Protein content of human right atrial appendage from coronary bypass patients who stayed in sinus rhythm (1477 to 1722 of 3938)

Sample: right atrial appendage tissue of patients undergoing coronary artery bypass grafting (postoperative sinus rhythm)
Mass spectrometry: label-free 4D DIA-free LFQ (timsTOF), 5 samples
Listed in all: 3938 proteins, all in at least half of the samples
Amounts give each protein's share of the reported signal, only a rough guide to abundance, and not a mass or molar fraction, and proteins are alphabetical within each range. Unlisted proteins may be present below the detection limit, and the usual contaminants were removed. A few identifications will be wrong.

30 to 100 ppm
ABCB7 (Iron-sulfur clusters transporter ABCB7, mitochondrial) [O75027]; ACAA1 (3-ketoacyl-CoA thiolase, peroxisomal) [P09110]; ACTR10 (Actin-related protein 10) [Q9NZ32]; ADCY5 (Adenylate cyclase type 5) [O95622]; ADRM1 (Proteasomal ubiquitin receptor ADRM1) [Q16186]; ADSL (Adenylosuccinate lyase) [P30566]; AEBP1 (Adipocyte enhancer-binding protein 1) [Q8IUX7]; AFM (Afamin) [P43652]; AGT (Angiotensinogen) [P01019]; ALDH18A1 (Delta-1-pyrroline-5-carboxylate synthase) [P54886]; ALPK3 (Alpha-protein kinase 3) [Q96L96]; AMT (Aminomethyltransferase, mitochondrial) [P48728]; AP2A2 (AP-2 complex subunit alpha-2) [O94973]; AP2S1 (AP-2 complex subunit sigma) [P53680]; APMAP (Adipocyte plasma membrane-associated protein) [Q9HDC9]; APRT (Adenine phosphoribosyltransferase) [P07741]; ARCN1 (Coatomer subunit delta) [P48444].
ARMCX1 (Armadillo repeat-containing X-linked protein 1) [Q9P291]; ARPC5 (Actin-related protein 2/3 complex subunit 5) [O15511]; ARPC5L (Actin-related protein 2/3 complex subunit 5-like protein) [Q9BPX5]; ASMTL (Probable bifunctional dTTP/UTP pyrophosphatase/methyltransferase protein) [O95671]; ASPG (60 kDa lysophospholipase) [Q86U10]; ATAD3A (ATPase family AAA domain-containing protein 3A) [Q9NVI7]; ATL3 (Atlastin-3) [Q6DD88]; ATP6V1A (V-type proton ATPase catalytic subunit A) [P38606]; ATPAF2 (ATP synthase mitochondrial F1 complex assembly factor 2) [Q8N5M1]; AZGP1 (Zinc-alpha-2-glycoprotein) [P25311]; BCL2L13 (Bcl-2-like protein 13) [Q9BXK5]; BCS1L (Mitochondrial chaperone BCS1) [Q9Y276]; BLMH (Bleomycin hydrolase) [Q13867]; C8G (Complement component C8 gamma chain) [P07360]; CALD1 (Caldesmon) [Q05682]; CALU (Calumenin) [O43852]; CCN5 (CCN family member 5) [O76076].
CD55 (Complement decay-accelerating factor) [P08174]; CDC37 (Hsp90 co-chaperone Cdc37) [Q16543]; CDC5L (Cell division cycle 5-like protein) [Q99459]; CHP1 (Calcineurin B homologous protein 1) [Q99653]; CILP (Cartilage intermediate layer protein 1) [O75339]; CISD2 (CDGSH iron-sulfur domain-containing protein 2) [Q8N5K1]; CLYBL (Citramalyl-CoA lyase, mitochondrial) [Q8N0X4]; CMPK1 (UMP-CMP kinase) [P30085]; CNBP (CCHC-type zinc finger nucleic acid binding protein) [P62633]; CNN3 (Calponin-3) [Q15417]; COPA (Coatomer subunit alpha) [P53621]; COPB1 (Coatomer subunit beta) [P53618]; COPS4 (COP9 signalosome complex subunit 4) [Q9BT78]; COPS6 (COP9 signalosome complex subunit 6) [Q7L5N1]; COPS7A (COP9 signalosome complex subunit 7a) [Q9UBW8]; CSE1L (Exportin-2) [P55060]; CSNK2A1/CSNK2A3 (Casein kinase II subunit alpha) [P68400].
CSNK2B (Casein kinase II subunit beta) [P67870]; CTSG (Cathepsin G) [P08311]; CUL2 (Cullin-2) [Q13617]; CXCL12 (Stromal cell-derived factor 1) [P48061]; CYBRD1 (Plasma membrane ascorbate-dependent reductase CYBRD1) [Q53TN4]; DBNL (Drebrin-like protein) [Q9UJU6]; DHCR7 (7-dehydrocholesterol reductase) [Q9UBM7]; DNAJA4 (DnaJ homolog subfamily A member 4) [Q8WW22]; DNAJB11 (DnaJ homolog subfamily B member 11) [Q9UBS4]; DNAJC10 (DnaJ homolog subfamily C member 10) [Q8IXB1]; DUT (Deoxyuridine 5'-triphosphate nucleotidohydrolase, mitochondrial) [P33316]; DYNC1I2 (Cytoplasmic dynein 1 intermediate chain 2) [Q13409]; DYNC1LI1 (Cytoplasmic dynein 1 light intermediate chain 1) [Q9Y6G9]; DYNLRB1 (Dynein light chain roadblock-type 1) [Q9NP97]; DYNLT3 (Dynein light chain Tctex-type 3) [P51808]; ECHDC1 (Ethylmalonyl-CoA decarboxylase) [Q9NTX5]; EGFR (Epidermal growth factor receptor) [P00533].
EHD1 (EH domain-containing protein 1) [Q9H4M9]; EIF2S1 (Eukaryotic translation initiation factor 2 subunit 1) [P05198]; EIF2S3/EIF2S3B (Eukaryotic translation initiation factor 2 subunit 3) [P41091]; EIF3D (Eukaryotic translation initiation factor 3 subunit D) [O15371]; EIF3E (Eukaryotic translation initiation factor 3 subunit E) [P60228]; EIF3F (Eukaryotic translation initiation factor 3 subunit F) [O00303]; EIF3L (Eukaryotic translation initiation factor 3 subunit L) [Q9Y262]; EIF3M (Eukaryotic translation initiation factor 3 subunit M) [Q7L2H7]; ELAVL1 (ELAV-like protein 1) [Q15717]; EMD (Emerin) [P50402]; ENGASE (Cytosolic endo-beta-N-acetylglucosaminidase) [Q8NFI3]; ESYT2 (Extended synaptotagmin-2) [A0FGR8]; ETHE1 (Persulfide dioxygenase ETHE1, mitochondrial) [O95571]; F12 (Coagulation factor XII) [P00748]; FAM210A (Protein FAM210A) [Q96ND0]; FAM3C (Protein FAM3C) [Q92520]; FAM98B (Protein FAM98B) [Q52LJ0].
FBL (rRNA 2'-O-methyltransferase fibrillarin) [P22087]; FBXO40 (F-box only protein 40) [Q9UH90]; FDPS (Farnesyl pyrophosphate synthase) [P14324]; FHIT (Bis(5'-adenosyl)-triphosphatase) [P49789]; FLNB (Filamin-B) [O75369]; FUBP3 (Far upstream element-binding protein 3) [Q96I24]; GAA (Lysosomal alpha-glucosidase) [P10253]; GALM (Galactose mutarotase) [Q96C23]; GARS1 (Glycine--tRNA ligase) [P41250]; GNG2 (Guanine nucleotide-binding protein G(I)/G(S)/G(O) subunit gamma-2) [P59768]; GNPDA1 (Glucosamine-6-phosphate deaminase 1) [P46926]; GPD2 (Glycerol-3-phosphate dehydrogenase, mitochondrial) [P43304]; GRB2 (Growth factor receptor-bound protein 2) [P62993]; H6PD (GDH/6PGL endoplasmic bifunctional protein) [O95479]; HACD3 (Very-long-chain (3R)-3-hydroxyacyl-CoA dehydratase 3) [Q9P035]; HDGFL3 (Hepatoma-derived growth factor-related protein 3) [Q9Y3E1]; HMOX2 (Heme oxygenase 2) [P30519].
HNRNPAB (Heterogeneous nuclear ribonucleoprotein A/B) [Q99729]; HNRNPH2 (Heterogeneous nuclear ribonucleoprotein H2) [P55795]; HNRNPUL1 (Heterogeneous nuclear ribonucleoprotein U-like protein 1) [Q9BUJ2]; HSPA12A (Heat shock 70 kDa protein 12A) [O43301]; IBA57 (Iron-sulfur cluster assembly factor IBA57, mitochondrial) [Q5T440]; IGHV3-49 (Immunoglobulin heavy variable 3-49) [A0A0A0MS15]; IGHV5-51/IGHV5-10-1 (Immunoglobulin heavy variable 5-51) [A0A0C4DH38]; IGKV1-5 (Immunoglobulin kappa variable 1-5) [P01602]; IGKV2-24/IGKV2D-24 (Immunoglobulin kappa variable 2-24) [A0A0C4DH68]; IPO7 (Importin-7) [O95373]; ITGB1BP2 (Integrin beta-1-binding protein 2) [Q9UKP3]; ITLN2 (Intelectin-2) [Q8WWU7]; JCHAIN (Immunoglobulin J chain) [P01591]; KANK2 (KN motif and ankyrin repeat domain-containing protein 2) [Q63ZY3]; KTN1 (Kinectin) [Q86UP2]; LASP1 (LIM and SH3 domain protein 1) [Q14847]; LCP1 (Plastin-2) [P13796].
LMO7 (LIM domain only protein 7) [Q8WWI1]; LMOD2 (Leiomodin-2) [Q6P5Q4]; LNPEP (Leucyl-cystinyl aminopeptidase) [Q9UIQ6]; MAP3K20 (Mitogen-activated protein kinase kinase kinase 20) [Q9NYL2]; MARS1 (Methionine--tRNA ligase, cytoplasmic) [P56192]; MAT2A (S-adenosylmethionine synthase isoform type-2) [P31153]; MCEE (Methylmalonyl-CoA epimerase, mitochondrial) [Q96PE7]; MGST1 (Microsomal glutathione S-transferase 1) [P10620]; MIA3 (Transport and Golgi organization protein 1 homolog) [Q5JRA6]; MMAB (Corrinoid adenosyltransferase MMAB) [Q96EY8]; MMP24OS (Protein MMP24OS) [A0A0U1RRL7]; MPST (3-mercaptopyruvate sulfurtransferase) [P25325]; MRPS23 (Small ribosomal subunit protein mS23) [Q9Y3D9]; MRPS31 (Small ribosomal subunit protein mS31) [Q92665]; MTARC1 (Mitochondrial amidoxime-reducing component 1) [Q5VT66]; MTDH (Protein LYRIC) [Q86UE4]; MYPN (Myopalladin) [Q86TC9].
NDUFAF2 (NADH dehydrogenase [ubiquinone] 1 alpha subcomplex assembly factor 2) [Q8N183]; NDUFAF4 (NADH dehydrogenase [ubiquinone] 1 alpha subcomplex assembly factor 4) [Q9P032]; NENF (Neudesin) [Q9UMX5]; NFU1 (NFU1 iron-sulfur cluster scaffold homolog, mitochondrial) [Q9UMS0]; NIT1 (Deaminated glutathione amidase) [Q86X76]; NME3 (Nucleoside diphosphate kinase 3) [Q13232]; NPLOC4 (Nuclear protein localization protein 4 homolog) [Q8TAT6]; NRAP (Nebulin-related-anchoring protein) [Q86VF7]; NUCB1 (Nucleobindin-1) [Q02818]; PARP1 (Poly [ADP-ribose] polymerase 1) [P09874]; PCBD2 (Pterin-4-alpha-carbinolamine dehydratase 2) [Q9H0N5]; PDCD5 (Programmed cell death protein 5) [O14737]; PDE3A (cGMP-inhibited 3',5'-cyclic phosphodiesterase 3A) [Q14432]; PDLIM4 (PDZ and LIM domain protein 4) [P50479]; PDPR (Pyruvate dehydrogenase phosphatase regulatory subunit, mitochondrial) [Q8NCN5]; PEA15 (Astrocytic phosphoprotein PEA-15) [Q15121]; PFDN5 (Prefoldin subunit 5) [Q99471].
PGP (Glycerol-3-phosphate phosphatase) [A6NDG6]; PHKB (Phosphorylase b kinase regulatory subunit beta) [Q93100]; PHPT1 (14 kDa phosphohistidine phosphatase) [Q9NRX4]; PICALM (Phosphatidylinositol-binding clathrin assembly protein) [Q13492]; PIP4K2B (Phosphatidylinositol 5-phosphate 4-kinase type-2 beta) [P78356]; PLIN1 (Perilipin-1) [O60240]; PMPCB (Mitochondrial-processing peptidase subunit beta) [O75439]; PNPO (Pyridoxine-5'-phosphate oxidase) [Q9NVS9]; POGZ (Pogo transposable element with ZNF domain) [Q7Z3K3]; PON1 (Serum paraoxonase/arylesterase 1) [P27169]; PON2 (Serum paraoxonase/arylesterase 2) [Q15165]; POPDC1 (Popeye domain-containing protein 1) [Q8NE79]; PPP2R5A (Serine/threonine-protein phosphatase 2A 56 kDa regulatory subunit alpha isoform) [Q15172]; PPP3CB (Serine/threonine-protein phosphatase 2B catalytic subunit beta isoform) [P16298]; PREP (Prolyl endopeptidase) [P48147]; PRG4 (Proteoglycan 4) [Q92954]; PRKACB (cAMP-dependent protein kinase catalytic subunit beta) [P22694].
PRPF19 (Pre-mRNA-processing factor 19) [Q9UMS4]; PRUNE1 (Exopolyphosphatase PRUNE1) [Q86TP1]; PSMB6 (Proteasome subunit beta type-6) [P28072]; PSMD14 (26S proteasome non-ATPase regulatory subunit 14) [O00487]; PSMD5 (26S proteasome non-ATPase regulatory subunit 5) [Q16401]; PSMD8 (26S proteasome non-ATPase regulatory subunit 8) [P48556]; PTBP1 (Polypyrimidine tract-binding protein 1) [P26599]; PTCD3 (Small ribosomal subunit protein mS39) [Q96EY7]; PTGS1 (Prostaglandin G/H synthase 1) [P23219]; RBBP4 (Histone-binding protein RBBP4) [Q09028]; RDH13 (Retinol dehydrogenase 13) [Q8NBN7]; RDH14 (Retinol dehydrogenase 14) [Q9HBH5]; RNF40/RNF20 (E3 ubiquitin-protein ligase BRE1B) [O75150]; RPL10/RPL10L (Large ribosomal subunit protein uL16) [P27635]; RPL13 (Large ribosomal subunit protein eL13) [P26373]; RPL13A/RPL13AP3 (Large ribosomal subunit protein uL13) [P40429]; RPL18A (Large ribosomal subunit protein eL20) [Q02543].
RPL9 (Large ribosomal subunit protein uL6) [P32969]; RPRD1B (Regulation of nuclear pre-mRNA domain-containing protein 1B) [Q9NQG5]; RPS11 (Small ribosomal subunit protein uS17) [P62280]; RPS13 (Small ribosomal subunit protein uS15) [P62277]; RPS14 (Small ribosomal subunit protein uS11) [P62263]; RPS27 (Small ribosomal subunit protein eS27) [P42677]; RRBP1 (Ribosome-binding protein 1) [Q9P2E9]; SAR1B (Small COPII coat GTPase SAR1B) [Q9Y6B6]; SCRN2 (Secernin-2) [Q96FV2]; SEC13 (Protein SEC13 homolog) [P55735]; SFXN3 (Sideroflexin-3) [Q9BWM7]; SH3BGR (SH3 domain-binding glutamic acid-rich protein) [P55822]; SLC25A1 (Tricarboxylate transport protein, mitochondrial) [P53007]; SLC25A20 (Mitochondrial carnitine/acylcarnitine carrier protein) [O43772]; SLC27A1 (Long-chain fatty acid transport protein 1) [Q6PCB7]; SLC27A6 (Long-chain fatty acid transport protein 6) [Q9Y2P4]; SLC4A1 (Band 3 anion transport protein) [P02730].
SNRPG/SNRPGP15 (Small nuclear ribonucleoprotein G) [P62308]; SNTB2 (Beta-2-syntrophin) [Q13425]; SNX1 (Sorting nexin-1) [Q13596]; SORD (Sorbitol dehydrogenase) [Q00796]; SPATA20 (Spermatogenesis-associated protein 20) [Q8TB22]; SPON1 (Spondin-1) [Q9HCB6]; SRPRB (Signal recognition particle receptor subunit beta) [Q9Y5M8]; SRSF5 (Serine/arginine-rich splicing factor 5) [Q13243]; SSB (Lupus La protein) [P05455]; STING1 (Stimulator of interferon genes protein) [Q86WV6]; STT3A (Dolichyl-diphosphooligosaccharide--protein glycosyltransferase subunit STT3A) [P46977]; STX4 (Syntaxin-4) [Q12846]; SUN1 (SUN domain-containing protein 1) [O94901]; SUN2 (SUN domain-containing protein 2) [Q9UH99]; TECRL (Trans-2,3-enoyl-CoA reductase-like) [Q5HYJ1]; TIMMDC1 (Complex I assembly factor TIMMDC1, mitochondrial) [Q9NPL8]; TM9SF2 (Transmembrane 9 superfamily member 2) [Q99805].
TMED9 (Transmembrane emp24 domain-containing protein 9) [Q9BVK6]; TMEM126A (Transmembrane protein 126A) [Q9H061]; TMEM143 (Transmembrane protein 143) [Q96AN5]; TMEM65 (Transmembrane protein 65) [Q6PI78]; TMEM70 (Transmembrane protein 70, mitochondrial) [Q9BUB7]; TMPO (Lamina-associated polypeptide 2, isoforms beta/gamma) [P42167]; TMX3 (Protein disulfide-isomerase TMX3) [Q96JJ7]; TOLLIP (Toll-interacting protein) [Q9H0E2]; TOR1B (Torsin-1B) [O14657]; TRA2B (Transformer-2 protein homolog beta) [P62995]; TRIM55 (Tripartite motif-containing protein 55) [Q9BYV6]; TXLNB (Beta-taxilin) [Q8N3L3]; UACA (Uveal autoantigen with coiled-coil domains and ankyrin repeats) [Q9BZF9]; UBE2L3/UBE2L5 (Ubiquitin-conjugating enzyme E2 L3) [P68036]; UBE3A (Ubiquitin-protein ligase E3A) [Q05086]; UBQLN1 (Ubiquilin-1) [Q9UMX0]; UBQLN2 (Ubiquilin-2) [Q9UHD9].
UBXN4 (UBX domain-containing protein 4) [Q92575]; UFSP2 (Ufm1-specific protease 2) [Q9NUQ7]; UGGT1 (UDP-glucose:glycoprotein glucosyltransferase 1) [Q9NYU2]; UQCC1 (Ubiquinol-cytochrome c reductase complex assembly factor 1) [Q9NVA1]; USP15 (Ubiquitin carboxyl-terminal hydrolase 15) [Q9Y4E8]; USP47 (Ubiquitin carboxyl-terminal hydrolase 47) [Q96K76]; VPS13A (Intermembrane lipid transfer protein VPS13A) [Q96RL7]; XPNPEP1 (Xaa-Pro aminopeptidase 1) [Q9NQW7].